Title: Matrix metalloproteinase-23 (Mmp23), Mus musculus

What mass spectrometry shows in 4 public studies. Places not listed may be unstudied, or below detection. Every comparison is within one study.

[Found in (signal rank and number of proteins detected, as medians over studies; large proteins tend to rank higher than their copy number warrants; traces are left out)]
* gonadal white adipocytes; #2500 of 7600 (1 study)
* thoracic aorta; #2700 of 7900 (1 study)
* glomeruli; #6400 of 9700 (1 study)

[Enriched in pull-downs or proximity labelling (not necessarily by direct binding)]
* streptavidin pull-downs from mouse cells expressing ectromelia virus C15 protein constructs | C15-TurboID proximity labeling vs 802-TurboID control | quantified only in Turbo-C15 (n=5)